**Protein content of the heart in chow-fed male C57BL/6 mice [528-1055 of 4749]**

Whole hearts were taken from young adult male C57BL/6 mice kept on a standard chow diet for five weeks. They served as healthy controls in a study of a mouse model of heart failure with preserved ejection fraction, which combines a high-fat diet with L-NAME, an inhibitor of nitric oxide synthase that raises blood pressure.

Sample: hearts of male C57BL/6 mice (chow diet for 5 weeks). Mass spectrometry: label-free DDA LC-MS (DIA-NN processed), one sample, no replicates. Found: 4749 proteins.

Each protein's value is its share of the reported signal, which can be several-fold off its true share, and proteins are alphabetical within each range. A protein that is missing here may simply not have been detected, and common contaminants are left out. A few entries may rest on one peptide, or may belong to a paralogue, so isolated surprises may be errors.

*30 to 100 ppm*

| gene name | name |
| --- | --- |
| Abhd11 | sn-1-specific diacylglycerol lipase ABHD11 |
| Ablim1 | Actin-binding LIM protein 1 |
| Acaca | Acetyl-CoA carboxylase 1 |
| Acad8 | Isobutyryl-CoA dehydrogenase, mitochondrial |
| Acadsb | Short/branched chain specific acyl-CoA dehydrogenase, mitochondrial |
| Acp1 | Low molecular weight phosphotyrosine protein phosphatase |
| Actg2 | Actin, gamma-enteric smooth muscle |
| Actn4 | Alpha-actinin-4 |
| Adh5 | Alcohol dehydrogenase class-3 |
| Aldh1a1 | Aldehyde dehydrogenase 1A1 |
| Aldh5a1 | Succinate-semialdehyde dehydrogenase, mitochondrial |
| Anp32a | Acidic leucine-rich nuclear phosphoprotein 32 family member A |
| Anxa3 | Annexin A3 |
| Apobec2 | C->U-editing enzyme APOBEC-2 |
| Apoc1 | Apolipoprotein C-I |
| Art3 | Ecto-ADP-ribosyltransferase 3 |
| Asph | Aspartyl/asparaginyl beta-hydroxylase |
| Atic | Bifunctional purine biosynthesis protein ATIC |
| Atp5mj | ATP synthase F(0) complex subunit j, mitochondrial |
| Auh | Methylglutaconyl-CoA hydratase, mitochondrial |
| Bcam | Basal cell adhesion molecule |
| Bckdha | 2-oxoisovalerate dehydrogenase subunit alpha, mitochondrial |
| Bgn | Biglycan |
| Bphl | Serine hydrolase BPHL |
| Cacna2d1 | Voltage-dependent calcium channel subunit alpha-2/delta-1 |
| Cavin4 | Caveolae-associated protein 4 |
| Cct2 | T-complex protein 1 subunit beta |
| Cmbl | Carboxymethylenebutenolidase homolog |
| Cmpk1 | UMP-CMP kinase |
| Col6a1 | Collagen alpha-1(VI) chain |
| Coq7 | NADPH-dependent 3-demethoxyubiquinone 3-hydroxylase, mitochondrial |
| Cox17 | Cytochrome c oxidase copper chaperone |
| Cox6a1 | Cytochrome c oxidase subunit 6A1, mitochondrial |
| Ctnna1 | Catenin alpha-1 |
| Cyb5r3 | NADH-cytochrome b5 reductase 3 |
| Dnaja3 | DnaJ homolog subfamily A member 3, mitochondrial |
| Dpep1 | Dipeptidase 1 |
| Dsg2 | Desmoglein-2 |
| Eef1a1 | Elongation factor 1-alpha 1 |
| Eef1g | Elongation factor 1-gamma |
| Ehd1 | EH domain-containing protein 1 |
| Eif4h | Eukaryotic translation initiation factor 4H |
| F2 | Prothrombin |
| Fabp1 | Fatty acid-binding protein, liver |
| Fahd1 | Oxaloacetate tautomerase FAHD1, mitochondrial |
| Fam136a | Protein FAM136A |
| Fbln5 | Fibulin-5 |
| Fn1 | Fibronectin |
| Ftl1 | Ferritin light chain 1 |
| Gbe1 | 1,4-alpha-glucan-branching enzyme |
| Gcdh | Glutaryl-CoA dehydrogenase, mitochondrial |
| Gda | Guanine deaminase |
| Gdi1/Gdi2 | Rab GDP dissociation inhibitor alpha |
| Gdi2 | Rab GDP dissociation inhibitor beta |
| Gfm1 | Elongation factor G, mitochondrial |
| Glod4 | Glyoxalase domain-containing protein 4 |
| Glrx5 | Glutaredoxin-related protein 5, mitochondrial |
| Gpc1 | Glypican-1 |
| Gpx1 | Glutathione peroxidase 1 |
| Grhpr | Glyoxylate reductase/hydroxypyruvate reductase |
| Gstm3/Gstm2/Gstm6/… | Glutathione S-transferase Mu 3 |
| Gstp1 | Glutathione S-transferase P 1 |
| Gstz1 | Maleylacetoacetate isomerase |
| Gyg1 | Glycogenin-1 |
| H3c2/H3-5/H3c1/… | Histone H3.2 |
| Hk1 | Hexokinase-1 |
| Hk2 | Hexokinase-2 |
| Hmgcl | Hydroxymethylglutaryl-CoA lyase, mitochondrial |
| Hnrnpa3 | Heterogeneous nuclear ribonucleoprotein A3 |
| Hnrnpab | Heterogeneous nuclear ribonucleoprotein A/B |
| Hsd17b8 | (3R)-3-hydroxyacyl-CoA dehydrogenase |
| Hspa4 | Heat shock 70 kDa protein 4 |
| Ighm | Immunoglobulin heavy constant mu |
| Ipo5 | Importin-5 |
| Isg15 | Ubiquitin-like protein ISG15 |
| Jup | Junction plakoglobin |
| Ktn1 | Kinectin |
| Lama2 | Laminin subunit alpha-2 |
| Lmod2 | Leiomodin-2 |
| Mdp1 | Magnesium-dependent phosphatase 1 |
| Me1 | NADP-dependent malic enzyme |
| Me3 | NADP-dependent malic enzyme, mitochondrial |
| Mlip | Muscular LMNA-interacting protein |
| Mpi | Mannose-6-phosphate isomerase |
| Mrpl12 | Large ribosomal subunit protein bL12m |
| Mrrf | Ribosome-recycling factor, mitochondrial |
| Mtnd4 | NADH-ubiquinone oxidoreductase chain 4 |
| Mtnd5 | NADH-ubiquinone oxidoreductase chain 5 |
| Naxe | NAD(P)H-hydrate epimerase |
| Nceh1 | Neutral cholesterol ester hydrolase 1 |
| Ndufa3 | NADH dehydrogenase [ubiquinone] 1 alpha subcomplex subunit 3 |
| Nfu1 | NFU1 iron-sulfur cluster scaffold homolog, mitochondrial |
| Nit2 | Omega-amidase NIT2 |
| Npm1 | Nucleophosmin |
| Pacsin3 | Protein kinase C and casein kinase II substrate protein 3 |
| Pcmt1 | Protein-L-isoaspartate(D-aspartate) O-methyltransferase |
| Pdia6 | Protein disulfide-isomerase A6 |
| Pgd | 6-phosphogluconate dehydrogenase, decarboxylating |
| Plpbp | Pyridoxal phosphate homeostasis protein |
| Pmpca | Mitochondrial-processing peptidase subunit alpha |
| Prelp | Prolargin |
| Prkar1a | cAMP-dependent protein kinase type I-alpha regulatory subunit |
| Psmc3 | 26S proteasome regulatory subunit 6A |
| Psme1 | Proteasome activator complex subunit 1 |
| Ptges2 | Prostaglandin E synthase 2 |
| Qdpr | Dihydropteridine reductase |
| Rab11b/Rab11a | Ras-related protein Rab-11B |
| Rab7a | Ras-related protein Rab-7a |
| Rps19 | Small ribosomal subunit protein eS19 |
| Rps21 | Small ribosomal subunit protein eS21 |
| Rps27a | Ubiquitin-ribosomal protein eS31 fusion protein |
| Rsu1 | Ras suppressor protein 1 |
| Rtn4ip1 | NAD(P)H oxidoreductase RTN4IP1, mitochondrial |
| S100a11 | Protein S100-A11 |
| Serbp1 | SERPINE1 mRNA-binding protein 1 |
| Serpinf2 | Alpha-2-antiplasmin |
| Sgca | Alpha-sarcoglycan |
| Skp1 | S-phase kinase-associated protein 1 |
| St13 | Hsc70-interacting protein |
| Suox | Sulfite oxidase, mitochondrial |
| Taco1 | Translational activator of cytochrome c oxidase 1 |
| Tcap | Telethonin |
| Timm44 | Mitochondrial import inner membrane translocase subunit TIM44 |
| Timm8a1 | Mitochondrial import inner membrane translocase subunit Tim8 A |
| Timm9 | Mitochondrial import inner membrane translocase subunit Tim9 |
| Tmod1 | Tropomodulin-1 |
| Tmsb10/Tmsb4x | Thymosin beta-10 |
| Tomm5 | Mitochondrial import receptor subunit TOM5 homolog |
| Txnl1 | Thioredoxin-like protein 1 |
| Uba1y/Uba1 | Ubiquitin-like modifier-activating enzyme 1 Y |
| Ube2v1/Ube2v2 | Ubiquitin-conjugating enzyme E2 variant 1 |
| Uchl4/Uchl3 | Ubiquitin carboxyl-terminal hydrolase isozyme L4 |
| Vapb | Vesicle-associated membrane protein-associated protein B |
| Ywhab/Ywhaz/Ywhaq | 14-3-3 protein beta/alpha |

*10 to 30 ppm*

| gene name | protein |
| --- | --- |
| A2m/Pzp | Alpha-2-macroglobulin-P |
| Abcb8 | Mitochondrial potassium channel ATP-binding subunit |
| Acaa1a/Acaa1b | 3-ketoacyl-CoA thiolase A, peroxisomal |
| Aco1 | Cytoplasmic aconitate hydratase |
| Acot5/Acot1/Acot4/… | Acyl-coenzyme A thioesterase 5 |
| Acox1 | Peroxisomal acyl-coenzyme A oxidase 1 |
| Acp6 | Lysophosphatidic acid phosphatase type 6 |
| Acsf2 | Medium-chain acyl-CoA ligase ACSF2, mitochondrial |
| Actr3 | Actin-related protein 3 |
| Adh1 | Alcohol dehydrogenase 1 |
| Adhfe1 | Hydroxyacid-oxoacid transhydrogenase, mitochondrial |
| Adipoq | Adiponectin |
| Adsl | Adenylosuccinate lyase |
| Afg1l | AFG1-like ATPase |
| Afm | Afamin |
| Ahcy | Adenosylhomocysteinase |
| Aimp1 | Aminoacyl tRNA synthase complex-interacting multifunctional protein 1 |
| Akap12 | A-kinase anchor protein 12 |
| Akr1a1 | Aldo-keto reductase family 1 member A1 |
| Akr1b8 | Aldose reductase-related protein 2 |
| Akr7a2 | Aflatoxin B1 aldehyde reductase member 2 |
| Aldh1a2/Aldh1b1/Aldh1a7/… | Retinal dehydrogenase 2 |
| Aldh1a7/Aldh1a1 | Aldehyde dehydrogenase, cytosolic 1 |
| Aldh1b1 | Aldehyde dehydrogenase X, mitochondrial |
| Amacr | Alpha-methylacyl-CoA racemase |
| Anxa1 | Annexin A1 |
| Aoc3 | Amine oxidase [copper-containing] 3 |
| Apeh | Acylamino-acid-releasing enzyme |
| Arf1/Arf2/Arf3 | ADP-ribosylation factor 1 |
| Arpp19 | cAMP-regulated phosphoprotein 19 |
| As3mt | Arsenite methyltransferase |
| Asb6 | Ankyrin repeat and SOCS box protein 6 |
| Asrgl1 | Isoaspartyl peptidase/L-asparaginase |
| Atad1 | Outer mitochondrial transmembrane helix translocase |
| Atp1a2 | Sodium/potassium-transporting ATPase subunit alpha-2 |
| Atp5f1e | ATP synthase F(1) complex subunit epsilon, mitochondrial |
| Bckdhb | 2-oxoisovalerate dehydrogenase subunit beta, mitochondrial |
| Blvra | Biliverdin reductase A |
| Bola1 | BolA-like protein 1 |
| Bola3 | BolA-like protein 3 |
| Btf3l4 | Transcription factor BTF3 homolog 4 |
| Cand1 | Cullin-associated NEDD8-dissociated protein 1 |
| Cand2 | Cullin-associated NEDD8-dissociated protein 2 |
| Capn2 | Calpain-2 catalytic subunit |
| Capns1 | Calpain small subunit 1 |
| Caprin1 | Caprin-1 |
| Capza2 | F-actin-capping protein subunit alpha-2 |
| Capzb | F-actin-capping protein subunit beta |
| Cast | Calpastatin |
| Cav3 | Caveolin-3 |
| Cbr4 | 3-oxoacyl-[acyl-carrier-protein] reductase |
| Ccdc90b | Coiled-coil domain-containing protein 90B, mitochondrial |
| Cct3 | T-complex protein 1 subunit gamma |
| Cct4 | T-complex protein 1 subunit delta |
| Cct5 | T-complex protein 1 subunit epsilon |
| Cct6a | T-complex protein 1 subunit zeta |
| Cct7 | T-complex protein 1 subunit eta |
| Cdc42 | Cell division control protein 42 homolog |
| Cdv3 | Protein CDV3 |
| Cfb | Complement factor B |
| Cfd | Complement factor D |
| Cfi | Complement factor I |
| Chchd2 | Coiled-coil-helix-coiled-coil-helix domain-containing protein 2 |
| Ckap4 | Cytoskeleton-associated protein 4 |
| Clic1 | Chloride intracellular channel protein 1 |
| Clpp | ATP-dependent Clp protease proteolytic subunit, mitochondrial |
| Clta | Clathrin light chain A |
| Cltb | Clathrin light chain B |
| Cmc2 | COX assembly mitochondrial protein 2 homolog |
| Cmya5 | Cardiomyopathy-associated protein 5 |
| Cnbp | CCHC-type zinc finger nucleic acid binding protein |
| Cndp2 | Cytosolic non-specific dipeptidase |
| Cnn1 | Calponin-1 |
| Cnrip1 | CB1 cannabinoid receptor-interacting protein 1 |
| Coa7 | Cytochrome c oxidase assembly factor 7 |
| Col15a1 | Collagen alpha-1(XV) chain |
| Col5a1 | Collagen alpha-1(V) chain |
| Col6a2 | Collagen alpha-2(VI) chain |
| Comt | Catechol O-methyltransferase |
| Coq3 | Ubiquinone biosynthesis O-methyltransferase, mitochondrial |
| Coq5 | 2-methoxy-6-polyprenyl-1,4-benzoquinol methylase, mitochondrial |
| Coq6 | Ubiquinone biosynthesis monooxygenase COQ6, mitochondrial |
| Cox7b | Cytochrome c oxidase subunit 7B, mitochondrial |
| Cps1 | Carbamoyl-phosphate synthase [ammonia], mitochondrial |
| Cr1l | Complement component receptor 1-like protein |
| Csrp1 | Cysteine and glycine-rich protein 1 |
| Ctnna2/Ctnna1 | Catenin alpha-2 |
| Cttn | Src substrate cortactin |
| Dars1 | Aspartate--tRNA ligase, cytoplasmic |
| Ddah2 | Putative hydrolase DDAH2 |
| Dhdh | Trans-1,2-dihydrobenzene-1,2-diol dehydrogenase |
| Dhrs11 | Dehydrogenase/reductase SDR family member 11 |
| Dnaja2 | DnaJ homolog subfamily A member 2 |
| Dnpep | Aspartyl aminopeptidase |
| Dpysl3 | Dihydropyrimidinase-related protein 3 |
| Dsp | Desmoplakin |
| Dynll2 | Dynein light chain 2, cytoplasmic |
| Dynlrb1 | Dynein light chain roadblock-type 1 |
| Echdc3 | Enoyl-CoA hydratase domain-containing protein 3, mitochondrial |
| Egfr | Epidermal growth factor receptor |
| Ehd3/Ehd1 | EH domain-containing protein 3 |
| Eif3a | Eukaryotic translation initiation factor 3 subunit A |
| Eif3j1/Eif3j2 | Eukaryotic translation initiation factor 3 subunit J-A |
| Eif4a1/Eif4a2 | Eukaryotic initiation factor 4A-I |
| Eif4b | Eukaryotic translation initiation factor 4B |
| Eif4g1 | Eukaryotic translation initiation factor 4 gamma 1 |
| Elob | Elongin-B |
| Endog | Endonuclease G, mitochondrial |
| Epb41 | Protein 4.1 |
| Eppk1 | Epiplakin |
| Eprs1 | Bifunctional glutamate/proline--tRNA ligase |
| Esd | S-formylglutathione hydrolase |
| Etfrf1 | Electron transfer flavoprotein regulatory factor 1 |
| Ezr | Ezrin |
| Fah | Fumarylacetoacetase |
| Fahd2a | Oxaloacetate tautomerase Fahd2a, mitochondrial |
| Fblim1 | Filamin-binding LIM protein 1 |
| Fech | Ferrochelatase, mitochondrial |
| Fermt2 | Fermitin family homolog 2 |
| Fetub | Fetuin-B |
| Fgf1 | Fibroblast growth factor 1 |
| Fhl1 | Four and a half LIM domains protein 1 |
| Fkbp4 | Peptidyl-prolyl cis-trans isomerase FKBP4 |
| Fus | RNA-binding protein FUS |
| Fxn | Frataxin, mitochondrial |
| Fxyd1 | Phospholemman |
| G3bp1 | Ras GTPase-activating protein-binding protein 1 |
| Gars1 | Glycine--tRNA ligase |
| Gart | Trifunctional purine biosynthetic protein adenosine-3 |
| Gcsh | Glycine cleavage system H protein, mitochondrial |
| Gfer | FAD-linked sulfhydryl oxidase ALR |
| Gja1 | Gap junction alpha-1 protein |
| Glrx3 | Glutaredoxin-3 |
| Glul | Glutamine synthetase |
| Gpd1l | Glycerol-3-phosphate dehydrogenase 1-like protein |
| Gpsm1 | G-protein-signaling modulator 1 |
| Gpt | Alanine aminotransferase 1 |
| Gstm5 | Glutathione S-transferase Mu 5 |
| H1-5 | Histone H1.5 |
| H2bu2/H2bc3/H2bc7/… | H2B.U histone 2 |
| Hacd1 | Very-long-chain (3R)-3-hydroxyacyl-CoA dehydratase 1 |
| Hagh | Hydroxyacylglutathione hydrolase, mitochondrial |
| Hbb-y/Hbb-b1/Hbb-b2 | Hemoglobin subunit epsilon-Y2 |
| Hdgf | Hepatoma-derived growth factor |
| Hdhd2 | Haloacid dehalogenase-like hydrolase domain-containing protein 2 |
| Hhatl | Protein-cysteine N-palmitoyltransferase HHAT-like protein |
| Hnrnpa1/Hnrnpa3 | Heterogeneous nuclear ribonucleoprotein A1 |
| Hnrnpd | Heterogeneous nuclear ribonucleoprotein D0 |
| Hnrnpm | Heterogeneous nuclear ribonucleoprotein M |
| Hnrnpu | Heterogeneous nuclear ribonucleoprotein U |
| Hopx | Homeodomain-only protein |
| Hrg | Histidine-rich glycoprotein |
| Hscb | Iron-sulfur cluster co-chaperone protein HscB |
| Hsd17b4 | Peroxisomal multifunctional enzyme type 2 |
| Hspa1b/Hspa1a/Hspa1l | Heat shock 70 kDa protein 1B |
| Hspb2 | Heat shock protein beta-2 |
| Hyou1 | Hypoxia up-regulated protein 1 |
| Ide | Insulin-degrading enzyme |
| Ighg1 | Ig gamma-1 chain C region, membrane-bound form |
| Igkc | Immunoglobulin kappa constant |
| Ilk | Scaffold protein ILK |
| Inhca | Inhibitor of carbonic anhydrase |
| Isca2 | Iron-sulfur cluster assembly 2 homolog, mitochondrial |
| Iscu | Iron-sulfur cluster assembly enzyme ISCU |
| Isoc1 | Isochorismatase domain-containing protein 1 |
| Isoc2a | Isochorismatase domain-containing protein 2A |
| Itga7 | Integrin alpha-7 |
| Itih4 | Inter alpha-trypsin inhibitor, heavy chain 4 |
| Itpa | Inosine triphosphate pyrophosphatase |
| Khsrp | Far upstream element-binding protein 2 |
| Klhl41 | Kelch-like protein 41 |
| Kyat3 | Kynurenine--oxoglutarate transaminase 3 |
| Lamb2 | Laminin subunit beta-2 |
| Lamp2 | Lysosome-associated membrane glycoprotein 2 |
| Lcp1 | Plastin-2 |
| Lmnb2 | Lamin-B2 |
| Lnpep | Leucyl-cystinyl aminopeptidase |
| Lpl | Lipoprotein lipase |
| Lrpap1 | Alpha-2-macroglobulin receptor-associated protein |
| Lta4h | Leukotriene A-4 hydrolase |
| Ltbp4 | Latent-transforming growth factor beta-binding protein 4 |
| Ltf | Lactotransferrin |
| Lzic | Protein LZIC |
| Mapt | Microtubule-associated protein tau |
| Mcee | Methylmalonyl-CoA epimerase, mitochondrial |
| Mecr | Enoyl-[acyl-carrier-protein] reductase, mitochondrial |
| Meioc | Meiosis-specific coiled-coil domain-containing protein MEIOC |
| Mgll | Monoglyceride lipase |
| Mgst3 | Glutathione S-transferase 3, mitochondrial |
| Micos13 | MICOS complex subunit MIC13 |
| Mix23 | Protein MIX23 |
| Mlycd | Malonyl-CoA decarboxylase, mitochondrial |
| Mmab | Corrinoid adenosyltransferase MMAB |
| Mpst | 3-mercaptopyruvate sulfurtransferase |
| Msra | Mitochondrial peptide methionine sulfoxide reductase |
| Msrb3 | Methionine-R-sulfoxide reductase B3, mitochondrial |
| Mtch2 | Mitochondrial carrier homolog 2 |
| Mtco1 | Cytochrome c oxidase subunit 1 |
| Mtdh | Protein LYRIC |
| Mtfp1 | Mitochondrial fission process protein 1 |
| Mthfd1 | C-1-tetrahydrofolate synthase, cytoplasmic |
| Mtx2 | Metaxin-2 |
| Mybphl | Myosin-binding protein H-like |
| Myl11 | Myosin regulatory light chain 11 |
| Mylk3 | Myosin light chain kinase 3 |
| Myzap | Myocardial zonula adherens protein |
| Nap1l4 | Nucleosome assembly protein 1-like 4 |
| Naxd | ATP-dependent (S)-NAD(P)H-hydrate dehydratase |
| Ndufa11 | NADH dehydrogenase [ubiquinone] 1 alpha subcomplex subunit 11 |
| Ndufaf2 | NADH dehydrogenase [ubiquinone] 1 alpha subcomplex assembly factor 2 |
| Ndufaf3 | NADH dehydrogenase [ubiquinone] 1 alpha subcomplex assembly factor 3 |
| Ndufaf4 | NADH dehydrogenase [ubiquinone] 1 alpha subcomplex assembly factor 4 |
| Nedd8 | Ubiquitin-like protein NEDD8 |
| Nfs1 | Cysteine desulfurase |
| Nid2 | Nidogen-2 |
| Nmnat3 | Nicotinamide/nicotinic acid mononucleotide adenylyltransferase 3 |
| Nol3 | Nucleolar protein 3 |
| Nqo1 | NAD(P)H dehydrogenase [quinone] 1 |
| Nqo2 | Ribosyldihydronicotinamide dehydrogenase [quinone] |
| Nsfl1c | NSFL1 cofactor p47 |
| Nucb1 | Nucleobindin-1 |
| Nudt8 | Mitochondrial coenzyme A diphosphatase NUDT8 |
| Ogn | Mimecan |
| Ola1 | Obg-like ATPase 1 |
| Otub1 | Ubiquitin thioesterase OTUB1 |
| Oxnad1 | Oxidoreductase NAD-binding domain-containing protein 1 |
| Pakap | PALM2-AKAP2 fusion protein |
| Pcbd2 | Pterin-4-alpha-carbinolamine dehydratase 2 |
| Pcbp1 | Poly(rC)-binding protein 1 |
| Pcp4l1 | Purkinje cell protein 4-like protein 1 |
| Pdap1 | 28 kDa heat- and acid-stable phosphoprotein |
| Pdcd5 | Programmed cell death protein 5 |
| Pdcd6ip | Programmed cell death 6-interacting protein |
| Pdk1 | [Pyruvate dehydrogenase (acetyl-transferring)] kinase isozyme 1, mitochondrial |
| Pdk4 | [Pyruvate dehydrogenase (acetyl-transferring)] kinase isozyme 4, mitochondrial |
| Perm1 | PGC-1 and ERR-induced regulator in muscle protein 1 |
| Pex19 | Peroxisomal biogenesis factor 19 |
| Pgp | Glycerol-3-phosphate phosphatase |
| Phpt1 | 14 kDa phosphohistidine phosphatase |
| Plin1 | Perilipin-1 |
| Plin5 | Perilipin-5 |
| Pmm2 | Phosphomannomutase 2 |
| Pmpcb | Mitochondrial-processing peptidase subunit beta |
| Pnp | Purine nucleoside phosphorylase |
| Podxl | Podocalyxin |
| Popdc1 | Popeye domain-containing protein 1 |
| Postn | Periostin |
| Ppib | Peptidyl-prolyl cis-trans isomerase B |
| Ppid | Peptidyl-prolyl cis-trans isomerase D |
| Ppm1a | Protein phosphatase 1A |
| Ppp1r12a | Protein phosphatase 1 regulatory subunit 12A |
| Ppp1r3a | Protein phosphatase 1 regulatory subunit 3A |
| Ppp1r7 | Protein phosphatase 1 regulatory subunit 7 |
| Ppp2ca/Ppp2cb | Serine/threonine-protein phosphatase 2A catalytic subunit alpha isoform |
| Prep | Prolyl endopeptidase |
| Prxl2b | Prostamide/prostaglandin F synthase |
| Psma1 | Proteasome subunit alpha type-1 |
| Psma5 | Proteasome subunit alpha type-5 |
| Psma8/Psma7 | Proteasome subunit alpha type-8 |
| Psmb1 | Proteasome subunit beta type-1 |
| Psmb2 | Proteasome subunit beta type-2 |
| Psmc1 | 26S proteasome regulatory subunit 4 |
| Psmc4 | 26S proteasome regulatory subunit 6B |
| Psmc6 | 26S proteasome regulatory subunit 10B |
| Psmd11 | 26S proteasome non-ATPase regulatory subunit 11 |
| Psmd2 | 26S proteasome non-ATPase regulatory subunit 2 |
| Psme2 | Proteasome activator complex subunit 2 |
| Ptges3 | Prostaglandin E synthase 3 |
| Ptgr3 | Prostaglandin reductase-3 |
| Ptma | Prothymosin alpha |
| Ptms | Parathymosin |
| Ptpn11 | Tyrosine-protein phosphatase non-receptor type 11 |
| Pts | 6-pyruvoyl tetrahydrobiopterin synthase |
| Pura | Transcriptional activator protein Pur-alpha |
| Rab1a | Ras-related protein Rab-1A |
| Rab1b | Ras-related protein Rab-1B |
| Rac2/Rac1/Rac3 | Ras-related C3 botulinum toxin substrate 2 |
| Rad23a/Rad23b | UV excision repair protein RAD23 homolog A |
| Rad23b | UV excision repair protein RAD23 homolog B |
| Ran | GTP-binding nuclear protein Ran |
| Rangap1 | Ran GTPase-activating protein 1 |
| Rap1a/Rap1b | Ras-related protein Rap-1A |
| Rasl2-9/Ran | GTP-binding nuclear protein Ran, testis-specific isoform |
| Rcsd1 | CapZ-interacting protein |
| Reep5 | Receptor expression-enhancing protein 5 |
| Rhoa/Rhoc | Transforming protein RhoA |
| Rmdn1 | Regulator of microtubule dynamics protein 1 |
| Rpl12 | Large ribosomal subunit protein uL11 |
| Rpl17 | Large ribosomal subunit protein uL22 |
| Rpl23a | Large ribosomal subunit protein uL23 |
| Rpl4 | Large ribosomal subunit protein uL4 |
| Rpl6 | Large ribosomal subunit protein eL6 |
| Rpl7 | Large ribosomal subunit protein uL30 |
| Rplp1 | Large ribosomal subunit protein P1 |
| Rps10 | Small ribosomal subunit protein eS10 |
| Rps12 | Small ribosomal subunit protein eS12 |
| Rps18 | Small ribosomal subunit protein uS13 |
| Rps2 | Small ribosomal subunit protein uS5 |
| Rps20 | Small ribosomal subunit protein uS10 |
| Rps25 | Small ribosomal subunit protein eS25 |
| Rps28 | Small ribosomal subunit protein eS28 |
| Rps3 | Small ribosomal subunit protein uS3 |
| Rps3a | Small ribosomal subunit protein eS1 |
| Rps4x | Small ribosomal subunit protein eS4 |
| Rps9 | Small ribosomal subunit protein uS4 |
| Rpsa | Small ribosomal subunit protein uS2 |
| Rrbp1 | Ribosome-binding protein 1 |
| Rtcb | RNA-splicing ligase RtcB homolog |
| Rtn2 | Reticulon-2 |
| S100a10 | Protein S100-A10 |
| S100a13 | Protein S100-A13 |
| Sar1b | Small COPII coat GTPase SAR1B |
| Sccpdh | Saccharopine dehydrogenase-like oxidoreductase |
| Scgb1a1 | Uteroglobin |
| Scrn3 | Secernin-3 |
| Sdhd | Succinate dehydrogenase [ubiquinone] cytochrome b small subunit, mitochondrial |
| Sdr39u1 | Epimerase family protein SDR39U1 |
| Serpinh1 | Serpin H1 |
| Sgcb | Beta-sarcoglycan |
| Sgcg | Gamma-sarcoglycan |
| Sh3bgr | SH3 domain-binding glutamic acid-rich protein |
| Shmt2 | Serine hydroxymethyltransferase, mitochondrial |
| Sirt5 | NAD-dependent protein deacylase sirtuin-5, mitochondrial |
| Slc16a1 | Monocarboxylate transporter 1 |
| Slc27a1 | Long-chain fatty acid transport protein 1 |
| Slc8a1 | Sodium/calcium exchanger 1 |
| Slirp | SRA stem-loop-interacting RNA-binding protein, mitochondrial |
| Smpx | Small muscular protein |
| Snca | Alpha-synuclein |
| Snta1 | Alpha-1-syntrophin |
| Sord | Sorbitol dehydrogenase |
| Sqor | Sulfide:quinone oxidoreductase, mitochondrial |
| Ssbp1 | Single-stranded DNA-binding protein, mitochondrial |
| Stom | Stomatin |
| Syncrip | Heterogeneous nuclear ribonucleoprotein Q |
| Synpo2 | Synaptopodin-2 |
| Synpo2l | Synaptopodin 2-like protein |
| Tango2 | Transport and Golgi organization 2 homolog |
| Tbca | Tubulin-specific chaperone A |
| Tcp1 | T-complex protein 1 subunit alpha |
| Thbs1 | Thrombospondin-1 |
| Timm50 | Mitochondrial import inner membrane translocase subunit TIM50 |
| Timm8b | Mitochondrial import inner membrane translocase subunit Tim8 B |
| Tln2/Tln1 | Talin-2 |
| Tmem109 | Voltage-gated monoatomic cation channel TMEM109 |
| Tmpo | Lamina-associated polypeptide 2, isoforms alpha/zeta |
| Tom1 | Target of Myb1 membrane trafficking protein |
| Tomm20 | Mitochondrial import receptor subunit TOM20 homolog |
| Tomm70 | Mitochondrial import receptor subunit TOM70 |
| Tpd52l2 | Tumor protein D54 |
| Tpp2 | Tripeptidyl-peptidase 2 |
| Tppp3 | Tubulin polymerization-promoting protein family member 3 |
| Tsfm | Elongation factor Ts, mitochondrial |
| Tst | Thiosulfate sulfurtransferase |
| Tuba1b/Tuba1a/Tuba1c | Tubulin alpha-1B chain |
| Tuba8 | Tubulin alpha-8 chain |
| Tubb2a/Tubb3/Tubb2b/… | Tubulin beta-2A chain |
| Tubb4b | Tubulin beta-4B chain |
| Tubb5 | Tubulin beta-5 chain |
| Txn2 | Thioredoxin, mitochondrial |
| Txndc17 | Thioredoxin domain-containing protein 17 |
| Txnrd2 | Thioredoxin reductase 2, mitochondrial |
| Ubap2l | Ubiquitin-associated protein 2-like |
| Ube2k | Ubiquitin-conjugating enzyme E2 K |
| Uchl1 | Ubiquitin carboxyl-terminal hydrolase isozyme L1 |
| Unc45b | Protein unc-45 homolog B |
| Uqcr11 | Cytochrome b-c1 complex subunit 10 |
| Usp14 | Ubiquitin carboxyl-terminal hydrolase 14 |
| Vapa | Vesicle-associated membrane protein-associated protein A |
| Vps35 | Vacuolar protein sorting-associated protein 35 |
| Vtn | Vitronectin |
| Vwa5a | von Willebrand factor A domain-containing protein 5A |
| Xdh | Xanthine dehydrogenase/oxidase |
| Ywhaq | 14-3-3 protein theta |
| Zyx | Zyxin |

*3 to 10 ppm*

| symbol | description |
| --- | --- |
| Bmp10 | Bone morphogenetic protein 10 |
| Chmp4b | Charged multivesicular body protein 4b |
| Ctnnb1 | Catenin beta-1 |
| Efhd2 | EF-hand domain-containing protein D2 |
| Flnb | Filamin-B |
| Gimap4 | GTPase IMAP family member 4 |
| Hnrnph2/Hnrnph1 | Heterogeneous nuclear ribonucleoprotein H2 |
| Htra2 | Serine protease HTRA2, mitochondrial |
| Kyat1 | Kynurenine--oxoglutarate transaminase 1 |
| Lamp1 | Lysosome-associated membrane glycoprotein 1 |
| Lasp1 | LIM and SH3 domain protein 1 |
| Lman2 | Vesicular integral-membrane protein VIP36 |
| Mup11/Mup18/Mup2/… | Major urinary protein 11 |
| Oxsr1 | Serine/threonine-protein kinase OSR1 |
| Pafah1b2 | Platelet-activating factor acetylhydrolase IB subunit alpha2 |
| Psmb6 | Proteasome subunit beta type-6 |
| Psmc2 | 26S proteasome regulatory subunit 7 |
| Sri | Sorcin |
| Strap | Serine-threonine kinase receptor-associated protein |